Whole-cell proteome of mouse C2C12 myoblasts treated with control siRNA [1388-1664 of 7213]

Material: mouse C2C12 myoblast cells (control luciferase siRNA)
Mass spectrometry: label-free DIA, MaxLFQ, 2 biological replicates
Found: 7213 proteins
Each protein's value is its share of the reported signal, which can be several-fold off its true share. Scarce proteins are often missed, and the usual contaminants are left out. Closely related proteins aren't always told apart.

ATP-dependent zinc metalloprotease YME1L1 (Yme1l1) [O88967]: 0.012%; WW domain-binding protein 2 (Wbp2) [P97765]: 0.012%; Scaffold attachment factor B2 (Safb2) [Q80YR5]: 0.012%; Membrane-associated progesterone receptor component 2 (Pgrmc2) [Q80UU9]: 0.012%; La-related protein 4 (Larp4) [Q8BWW4]: 0.012%; Transcription factor BTF3 homolog 4 (Btf3l4) [Q9CQH7]: 0.012%; Inositol 1,4,5-trisphosphate-gated calcium channel ITPR3 (Itpr3) [P70227]: 0.012%; Phosphatidylinositol 4-phosphate 5-kinase type-1 gamma (Pip5k1c) [O70161]: 0.012%; Rho guanine nucleotide exchange factor 1 (Arhgef1) [Q61210]: 0.012%; Leucine-rich repeat flightless-interacting protein 1 (Lrrfip1) [Q3UZ39]: 0.012%; Molybdenum cofactor biosynthesis protein 1 (Mocs1) [Q5RKZ7]: 0.012%.
Mitochondrial proton/calcium exchanger protein (Letm1) [Q9Z2I0]: 0.012%; X-ray repair cross-complementing protein 6 (Xrcc6) [P23475]: 0.012%; Protein IWS1 homolog (Iws1) [Q8C1D8]: 0.012%; Adipocyte plasma membrane-associated protein (Apmap) [Q9D7N9]: 0.012%; Putative phospholipase B-like 2 (Plbd2) [Q3TCN2]: 0.012%; Actin-binding protein WASF2 (Wasf2) [Q8BH43]: 0.012%; COP9 signalosome complex subunit 5 (Cops5) [O35864]: 0.012%; Tyrosine-protein phosphatase non-receptor type 11 (Ptpn11) [P35235]: 0.012%; GDP-mannose 4,6 dehydratase (Gmds) [Q8K0C9]: 0.012%; Procollagen-lysine,2-oxoglutarate 5-dioxygenase 1 (Plod1) [Q9R0E2]: 0.012%; Integrin alpha-3 (Itga3) [Q62470]: 0.012%.
Lipase maturation factor 2 (Lmf2) [Q8C3X8]: 0.012%; Mitochondrial import inner membrane translocase subunit TIM44 (Timm44) [O35857]: 0.012%; HEAT repeat-containing protein 3 (Heatr3) [Q8BQM4]: 0.012%; WASH complex subunit 5 (Washc5) [Q8C2E7]: 0.012%; Protein kish-A (Tmem167a) [Q9CR64]: 0.012%; Actin-like protein 6A (Actl6a) [Q9Z2N8]: 0.012%; Coatomer subunit epsilon (Cope) [O89079]: 0.012%; Thioredoxin domain-containing protein 9 (Txndc9) [Q9CQ79]: 0.012%; ADP-sugar pyrophosphatase (Nudt5) [Q9JKX6]: 0.012%; BOS complex subunit NOMO1 (Nomo1) [Q6GQT9]: 0.012%; Pre-mRNA-processing factor 6 (Prpf6) [Q91YR7]: 0.012%.
Delta(24)-sterol reductase (Dhcr24) [Q8VCH6]: 0.012%; Methionine adenosyltransferase 2 subunit beta (Mat2b) [Q99LB6]: 0.012%; Lysophospholipase D GDPD1 (Gdpd1) [Q9CRY7]: 0.012%; PC4 and SFRS1-interacting protein (Psip1) [Q99JF8]: 0.012%; Small nuclear ribonucleoprotein G (Snrpg) [P62309]: 0.012%; Serine/threonine-protein phosphatase 2B catalytic subunit beta isoform (Ppp3cb) [P48453]: 0.012%; Nuclear protein localization protein 4 homolog (Nploc4) [P60670]: 0.012%; Mitogen-activated protein kinase 14 (Mapk14) [P47811]: 0.012%; Striatin-3 (Strn3) [Q9ERG2]: 0.012%; 60S ribosome subunit biogenesis protein NIP7 homolog (Nip7) [Q9CXK8]: 0.012%; TBC1 domain family member 15 (Tbc1d15) [Q9CXF4]: 0.012%.
Cilia- and flagella-associated protein 20 (Cfap20) [Q8BTU1]: 0.012%; E3 UFM1-protein ligase 1 (Ufl1) [Q8CCJ3]: 0.012%; Golgin subfamily A member 2 (Golga2) [Q921M4]: 0.012%; MOB-like protein phocein (Mob4) [Q6PEB6]: 0.012%; Unconventional myosin-Va (Myo5a) [Q99104]: 0.012%; Alpha-parvin (Parva) [Q9EPC1]: 0.012%; 5'-3' exoribonuclease 2 (Xrn2) [Q9DBR1]: 0.012%; NADH dehydrogenase [ubiquinone] 1 alpha subcomplex subunit 12 (Ndufa12) [Q7TMF3]: 0.012%; AP-1 complex subunit beta-1 (Ap1b1) [O35643]: 0.012%; Transmembrane protein 11, mitochondrial (Tmem11) [Q8BK08]: 0.012%; Glycerol-3-phosphate dehydrogenase 1-like protein (Gpd1l) [Q3ULJ0]: 0.012%.
Kinesin light chain 2 (Klc2) [O88448]: 0.012%; COP9 signalosome complex subunit 6 (Cops6) [O88545]: 0.012%; NADH dehydrogenase [ubiquinone] iron-sulfur protein 2, mitochondrial (Ndufs2) [Q91WD5]: 0.012%; Glycerol-3-phosphate phosphatase (Pgp) [Q8CHP8]: 0.011%; Voltage-dependent calcium channel subunit alpha-2/delta-1 (Cacna2d1) [O08532]: 0.011%; Rabankyrin-5 (Ankfy1) [Q810B6]: 0.011%; NmrA-like family domain-containing protein 1 (Nmral1) [Q8K2T1]: 0.011%; Dedicator of cytokinesis protein 7 (Dock7) [Q8R1A4]: 0.011%; Cullin-2 (Cul2) [Q9D4H8]: 0.011%; Glutathione reductase, mitochondrial (Gsr) [P47791]: 0.011%; Bromodomain PHD finger transcription factor (Bptf) [A2A654]: 0.011%.
Lamin-B2 (Lmnb2) [P21619]: 0.011%; Charged multivesicular body protein 1B1 (Chmp1b1/Chmp1b2) [Q99LU0]: 0.011%; Palmitoyl-protein thioesterase 1 (Ppt1) [O88531]: 0.011%; Four and a half LIM domains protein 1 (Fhl1) [P97447]: 0.011%; Something about silencing protein 10 (Utp3) [Q9JI13]: 0.011%; Oxidation resistance protein 1 (Oxr1) [Q4KMM3]: 0.011%; Kinesin light chain 4 (Klc4) [Q9DBS5]: 0.011%; SWI/SNF-related matrix-associated actin-dependent regulator of chromatin subfamily A member 4 (Smarca4) [Q3TKT4]: 0.011%; Translation initiation factor eIF2B subunit epsilon (Eif2b5) [Q8CHW4]: 0.011%; U2 small nuclear ribonucleoprotein A' (Snrpa1) [P57784]: 0.011%; Calcium/calmodulin-dependent protein kinase type 1 (Camk1) [Q91YS8]: 0.011%.
Coiled-coil domain-containing protein 6 (Ccdc6) [D3YZP9]: 0.011%; Epidermal growth factor receptor substrate 15-like 1 (Eps15l1) [Q60902]: 0.011%; Unconventional myosin-Ie (Myo1e) [E9Q634]: 0.011%; Peptidyl-prolyl cis-trans isomerase FKBP9 (Fkbp9) [Q9Z247]: 0.011%; Caveolae-associated protein 4 (Cavin4) [A2AMM0]: 0.011%; Armadillo repeat-containing protein 6 (Armc6) [Q8BNU0]: 0.011%; Arginine and glutamate-rich protein 1 (Arglu1) [Q3UL36]: 0.011%; Integrin alpha-V (Itgav) [P43406]: 0.011%; Fermitin family homolog 2 (Fermt2) [Q8CIB5]: 0.011%; TFG protein (Tfg) [Q9Z1A1]: 0.011%; DnaJ homolog subfamily C member 10 (Dnajc10) [Q9DC23]: 0.011%.
2-aminoethanethiol dioxygenase (Ado) [Q6PDY2]: 0.011%; RNA 3'-terminal phosphate cyclase (RtcA) [Q9D7H3]: 0.011%; N-acetylglucosamine-6-phosphate deacetylase (Amdhd2) [Q8JZV7]: 0.011%; Kinesin-like protein KIF2A (Kif2a) [P28740]: 0.011%; THUMP domain-containing protein 1 (Thumpd1) [Q99J36]: 0.011%; General transcription factor II-I (Gtf2i) [Q9ESZ8]: 0.011%; C-terminal-binding protein 1 (Ctbp1) [O88712]: 0.011%; Phosphatidylinositol-binding clathrin assembly protein (Picalm) [Q7M6Y3]: 0.011%; Guanine nucleotide-binding protein-like 1 (Gnl1) [P36916]: 0.011%; Anaphase-promoting complex subunit 4 (Anapc4) [Q91W96]: 0.011%; DNA-directed RNA polymerases I and III subunit RPAC1 (Polr1c) [P52432]: 0.011%.
Plexin-B2 (Plxnb2) [B2RXS4]: 0.011%; Vascular cell adhesion protein 1 (Vcam1) [P29533]: 0.011%; Selenide, water dikinase 1 (Sephs1) [Q8BH69]: 0.011%; Cytohesin-3 (Cyth3) [O08967]: 0.011%; Regulatory-associated protein of mTOR (Rptor) [Q8K4Q0]: 0.011%; Inosine triphosphate pyrophosphatase (Itpa) [Q9D892]: 0.011%; Gamma-tubulin complex component 4 (Tubgcp4) [Q9D4F8]: 0.011%; NADH dehydrogenase [ubiquinone] 1 subunit C2 (Ndufc2) [Q9CQ54]: 0.011%; U4/U6 small nuclear ribonucleoprotein Prp3 (Prpf3) [Q922U1]: 0.011%; RNA transcription, translation and transport factor protein (RTRAF) [Q9CQE8]: 0.011%; Ribonucleoprotein PTB-binding 1 (Raver1) [Q9CW46]: 0.011%.
WASH complex subunit 1 (Washc1) [Q8VDD8]: 0.011%; Condensin complex subunit 2 (Ncaph) [Q8C156]: 0.011%; Ubiquitin-like modifier-activating enzyme 6 (Uba6) [Q8C7R4]: 0.011%; Peptidyl-prolyl cis-trans isomerase NIMA-interacting 1 (Pin1) [Q9QUR7]: 0.011%; Calcium uniporter protein, mitochondrial (Mcu) [Q3UMR5]: 0.011%; Microtubule-associated protein RP/EB family member 1 (Mapre1) [Q61166]: 0.011%; Golgi apparatus protein 1 (Glg1) [Q61543]: 0.011%; Diphosphomevalonate decarboxylase (Mvd) [Q99JF5]: 0.011%; Fragile X messenger ribonucleoprotein 1 (Fmr1) [P35922]: 0.011%; Microtubule-associated protein 1S (Map1s) [Q8C052]: 0.011%; Choline-phosphate cytidylyltransferase A (Pcyt1a) [P49586]: 0.011%.
Tensin-1 (Tns1) [E9Q0S6]: 0.011%; GDP-fucose protein O-fucosyltransferase 2 (Pofut2) [Q8VHI3]: 0.011%; UDP-glucose 4-epimerase (Gale) [Q8R059]: 0.011%; Ubiquitin-associated protein 2 (Ubap2) [Q91VX2]: 0.011%; Nuclear cap-binding protein subunit 1 (Ncbp1) [Q3UYV9]: 0.011%; Transmembrane glycoprotein NMB (Gpnmb) [Q99P91]: 0.011%; tRNA (uracil-5-)-methyltransferase homolog A (Trmt2a) [Q8BNV1]: 0.011%; AP-3 complex subunit mu-1 (Ap3m1) [Q9JKC8]: 0.011%; Arylsulfatase B (Arsb) [P50429]: 0.011%; Alpha-adducin (Add1) [Q9QYC0]: 0.011%; Cyclin-dependent kinase 11B (Cdk11b) [P24788]: 0.011%.
Fatty acid CoA ligase Acsl3 (Acsl3) [Q9CZW4]: 0.011%; Tapasin (Tapbp) [Q9R233]: 0.011%; NGFI-A-binding protein 2 (Nab2) [Q61127]: 0.011%; Sigma non-opioid intracellular receptor 1 (Sigmar1) [O55242]: 0.011%; Serine/threonine-protein kinase DCLK1 (Dclk1) [Q9JLM8]: 0.011%; Nuclear inhibitor of protein phosphatase 1 (Ppp1r8) [Q8R3G1]: 0.011%; Mitogen-activated protein kinase kinase kinase 20 (Map3k20) [Q9ESL4]: 0.011%; Ethylmalonyl-CoA decarboxylase (Echdc1) [Q9D9V3]: 0.011%; AP-3 complex subunit sigma-1 (Ap3s1) [Q9DCR2]: 0.011%; Aminopeptidase B (Rnpep) [Q8VCT3]: 0.011%; Arf-GAP domain and FG repeat-containing protein 1 (Agfg1) [Q8K2K6]: 0.011%.
Exocyst complex component 4 (Exoc4) [O35382]: 0.011%; Serpin B8 (Serpinb8) [O08800]: 0.011%; NAD(P) transhydrogenase, mitochondrial (Nnt) [Q61941]: 0.011%; Serine/threonine-protein phosphatase 6 catalytic subunit (Ppp6c) [Q9CQR6]: 0.011%; Cyclin-dependent kinase 2 (Cdk2) [P97377]: 0.011%; Mitochondrial-processing peptidase subunit beta (Pmpcb) [Q9CXT8]: 0.011%; Ras-related protein Rab-5B (Rab5b) [P61021]: 0.011%; Exosome RNA helicase MTR4 (Mtrex) [Q9CZU3]: 0.011%; 3-mercaptopyruvate sulfurtransferase (Mpst) [Q99J99]: 0.011%; RNA-binding protein 25 (Rbm25) [B2RY56]: 0.011%; SEC14-like protein 2 (Sec14l2) [Q99J08]: 0.011%.
Elongin-B (Elob) [P62869]: 0.011%; N-alpha-acetyltransferase 10 (Naa10) [Q9QY36]: 0.011%; Ras-related protein Rab-5A (Rab5a) [Q9CQD1]: 0.011%; Deoxyuridine 5'-triphosphate nucleotidohydrolase (Dut) [Q9CQ43]: 0.011%; Casein kinase I isoform alpha (Csnk1a1) [Q8BK63]: 0.011%; Alpha-soluble NSF attachment protein (Napa) [Q9DB05]: 0.011%; Nuclear pore complex protein Nup85 (Nup85) [Q8R480]: 0.011%; Core-binding factor subunit beta (Cbfb) [Q08024]: 0.011%; Zinc finger CCCH domain-containing protein 15 (Zc3h15) [Q3TIV5]: 0.011%; Alpha-methylacyl-CoA racemase (Amacr) [O09174]: 0.011%; Vesicle transport through interaction with t-SNAREs homolog 1B (Vti1b) [O88384]: 0.011%.
Enhancer of mRNA-decapping protein 4 (Edc4) [Q3UJB9]: 0.011%; C-Jun-amino-terminal kinase-interacting protein 4 (Spag9) [Q58A65]: 0.011%; N(4)-(beta-N-acetylglucosaminyl)-L-asparaginase (Aga) [Q64191]: 0.011%; Barrier-to-autointegration factor (Banf1) [O54962]: 0.01%; Ubiquitin thioesterase OTUB1 (Otub1) [Q7TQI3]: 0.01%; Enolase-phosphatase E1 (Enoph1) [Q8BGB7]: 0.01%; V-type proton ATPase subunit H (Atp6v1h) [Q8BVE3]: 0.01%; Procollagen C-endopeptidase enhancer 1 (Pcolce) [Q61398]: 0.01%; RNA-binding protein with serine-rich domain 1 (Rnps1) [Q99M28]: 0.01%; Transmembrane protein 126A (Tmem126a) [Q9D8Y1]: 0.01%; RNA-binding protein FXR2 (Fxr2) [Q9WVR4]: 0.01%.
Protein FAM98A (Fam98a) [Q3TJZ6]: 0.01%; ATP-binding cassette sub-family D member 3 (Abcd3) [P55096]: 0.01%; ATP-dependent 6-phosphofructokinase, muscle type (Pfkm) [P47857]: 0.01%; SCY1-like protein 2 (Scyl2) [Q8CFE4]: 0.01%; D-glutamate cyclase, mitochondrial (Dglucy) [Q8BH86]: 0.01%; Tetraspanin-6 (Tspan6) [O70401]: 0.01%; Ubiquitin-conjugating enzyme E2 K (Ube2k) [P61087]: 0.01%; DBIRD complex subunit ZNF326 (Znf326) [O88291]: 0.01%; Bifunctional coenzyme A synthase (Coasy) [Q9DBL7]: 0.01%; Small ribosomal subunit protein mS29 (Dap3) [Q9ER88]: 0.01%; Cytidine deaminase (Cda) [P56389]: 0.01%.
Branched-chain-amino-acid aminotransferase, mitochondrial (Bcat2) [O35855]: 0.01%; Tyrosine-protein phosphatase non-receptor type 12 (Ptpn12) [P35831]: 0.01%; Splicing factor 3B subunit 2 (Sf3b2) [Q3UJB0]: 0.01%; DnaJ homolog subfamily C member 3 (Dnajc3) [Q91YW3]: 0.01%; DDB1- and CUL4-associated factor 8 (Dcaf8) [Q8N7N5]: 0.01%; Paralemmin A kinase anchor protein (Pakap) [A2API8]: 0.01%; Integrin-linked kinase-associated serine/threonine phosphatase 2C (Ilkap) [Q8R0F6]: 0.01%; Phosphoribosyl pyrophosphate synthase-associated protein 1 (Prpsap1) [Q9D0M1]: 0.01%; Glutamine amidotransferase-like class 1 domain-containing protein 3, mitochondrial (Gatd3) [Q9D172]: 0.01%; Ribosomal biogenesis protein LAS1L (Las1l) [A2BE28]: 0.01%; Proline-rich AKT1 substrate 1 (Akt1s1) [Q9D1F4]: 0.01%.
Proto-oncogene tyrosine-protein kinase Src (Src) [P05480]: 0.01%; Structural maintenance of chromosomes flexible hinge domain-containing protein 1 (Smchd1) [Q6P5D8]: 0.01%; Core histone macro-H2A.1 (Macroh2a1) [Q9QZQ8]: 0.01%; Heterogeneous nuclear ribonucleoprotein U-like protein 1 (Hnrnpul1) [Q8VDM6]: 0.01%; Large ribosomal subunit protein uL18m (Mrpl18) [Q9CQL5]: 0.01%; Mixed lineage kinase domain-like protein (Mlkl) [Q9D2Y4]: 0.01%; BOS complex subunit NCLN (Ncln) [Q8VCM8]: 0.01%; Inactive C-alpha-formylglycine-generating enzyme 2 (Sumf2) [Q8BPG6]: 0.01%; SWI/SNF complex subunit SMARCC1 (Smarcc1) [P97496]: 0.01%; Methionine aminopeptidase 1 (Metap1) [Q8BP48]: 0.01%; Calcium/calmodulin-dependent protein kinase type II subunit gamma (Camk2g) [Q923T9]: 0.01%.
Acyl-protein thioesterase 2 (Lypla2) [Q9WTL7]: 0.01%; Small ribosomal subunit protein uS9m (Mrps9) [Q9D7N3]: 0.01%; Signal transducer and activator of transcription 1 (Stat1) [P42225]: 0.01%; Xanthine dehydrogenase/oxidase (Xdh) [Q00519]: 0.01%; Sodium- and chloride-dependent taurine transporter (Slc6a6) [O35316]: 0.01%; BRISC and BRCA1-A complex member 1 (Babam1) [Q3UI43]: 0.01%; Basic helix-loop-helix ARNT-like protein 2 (Bmal2) [Q2VPD4]: 0.01%, found in 1 of 2; mRNA cap guanine-N(7) methyltransferase (Rnmt) [Q9D0L8]: 0.01%; Surfeit locus protein 6 (Surf6) [P70279]: 0.01%; Isovaleryl-CoA dehydrogenase, mitochondrial (Ivd) [Q9JHI5]: 0.01%; cAMP-dependent protein kinase catalytic subunit beta (Prkacb) [P68181]: 0.01%.
Stromal membrane-associated protein 1 (Smap1) [Q91VZ6]: 0.01%; HCLS1-binding protein 3 (Hs1bp3) [Q3TC93]: 0.01%; Nucleolar transcription factor 1 (Ubtf) [P25976]: 0.01%; IST1 homolog (Ist1) [Q9CX00]: 0.01%; Signal peptidase complex subunit 1 (Spcs1) [Q9D958]: 0.01%; Heat shock 70 kDa protein 13 (Hspa13) [Q8BM72]: 0.01%; Leucine-rich repeat-containing protein 47 (Lrrc47) [Q505F5]: 0.01%; Leucine-rich repeat-containing protein 40 (Lrrc40) [Q9CRC8]: 0.01%; Perilipin-4 (Plin4) [O88492]: 0.01%; Neurabin-2 (Ppp1r9b) [Q6R891]: 0.01%; Peptidyl-prolyl cis-trans isomerase H (Ppih) [Q9D868]: 0.01%.
H(+)/Cl(-) exchange transporter 5 (Clcn5) [Q9WVD4]: 0.01%; Activator of 90 kDa heat shock protein ATPase homolog 2 (Ahsa2) [Q8N9S3]: 0.01%; Carboxypeptidase E (Cpe) [Q00493]: 0.01%; DnaJ homolog subfamily C member 2 (Dnajc2) [P54103]: 0.01%; Threonine--tRNA ligase 2, cytoplasmic (Tars3) [Q8BLY2]: 0.01%; Single-stranded DNA-binding protein, mitochondrial (Ssbp1) [Q9CYR0]: 0.01%; Treacle protein (Tcof1) [O08784]: 0.01%; Enoyl-[acyl-carrier-protein] reductase, mitochondrial (Mecr) [Q9DCS3]: 0.01%; Phosphoethanolamine/phosphocholine phosphatase (Phospho1) [Q8R2H9]: 0.0099%; Methylmalonyl-CoA mutase, mitochondrial (Mmut) [P16332]: 0.0099%; Protein NDRG1 (Ndrg1) [Q62433]: 0.0099%.
Vacuolar protein-sorting-associated protein 25 (Vps25) [Q9CQ80]: 0.0099%; Spliceosome RNA helicase Ddx39b (Ddx39b) [Q9Z1N5]: 0.0099%; Integrin alpha-5 (Itga5) [P11688]: 0.0099%; Serine and arginine-rich-splicing factor 11 (Srsf11) [E9Q6E5]: 0.0099%; Beta-galactosidase (Glb1) [P23780]: 0.0099%; Stathmin-2 (Stmn2) [P55821]: 0.0099%; Elongator complex protein 1 (Elp1) [Q7TT37]: 0.0098%; Ubiquitin carboxyl-terminal hydrolase 39 (Usp39) [Q3TIX9]: 0.0098%; Vacuolar protein-sorting-associated protein 36 (Vps36) [Q91XD6]: 0.0098%; Exocyst complex component 3 (Exoc3) [Q6KAR6]: 0.0098%; U4/U6 small nuclear ribonucleoprotein Prp31 (Prpf31) [Q8CCF0]: 0.0098%.
Protein diaphanous homolog 1 (Diaph1) [O08808]: 0.0098%; Enoyl-CoA delta isomerase 1, mitochondrial (Eci1) [P42125]: 0.0098%; Multivesicular body subunit 12A (Mvb12a) [Q78HU3]: 0.0098%; Vacuolar ATPase assembly integral membrane protein Vma21 (Vma21) [Q78T54]: 0.0097%; PDZ and LIM domain protein 4 (Pdlim4) [P70271]: 0.0097%; Kinesin-like protein KIF1B (Kif1b) [Q60575]: 0.0097%; NADH dehydrogenase [ubiquinone] 1 beta subcomplex subunit 5, mitochondrial (Ndufb5) [Q9CQH3]: 0.0097%; E3 ubiquitin-protein ligase TRIM32 (Trim32) [Q8CH72]: 0.0097%; Replication factor C subunit 4 (Rfc4) [Q99J62]: 0.0097%; AP-1 complex subunit mu-1 (Ap1m1) [P35585]: 0.0097%; UDP-N-acetylglucosamine--peptide N-acetylglucosaminyltransferase 110 kDa subunit (Ogt) [Q8CGY8]: 0.0097%.
Replication factor C subunit 2 (Rfc2) [Q9WUK4]: 0.0097%; Splicing factor 3A subunit 1 (Sf3a1) [Q8K4Z5]: 0.0097%; Putative Polycomb group protein ASXL2 (Asxl2) [Q8BZ32]: 0.0097%; ARF GTPase-activating protein GIT1 (Git1) [Q68FF6]: 0.0097%; Double-stranded RNA-binding protein Staufen homolog 1 (Stau1) [Q9Z108]: 0.0097%; Small ribosomal subunit protein uS11m (Mrps11) [Q9DCA2]: 0.0097%; Complement C3 (C3) [P01027]: 0.0097%; E3 ubiquitin-protein ligase ARIH1 (Arih1) [Q9Z1K5]: 0.0097%; Dynein axonemal assembly factor 5 (Dnaaf5) [B9EJR8]: 0.0096%; Ras GTPase-activating protein 3 (Rasa3) [Q60790]: 0.0096%; Probable ATP-dependent RNA helicase DDX46 (Ddx46) [Q569Z5]: 0.0096%.
Gasdermin-D (Gsdmd) [Q9D8T2]: 0.0096%; Protein FAM50A (Fam50a) [Q9WV03]: 0.0096%.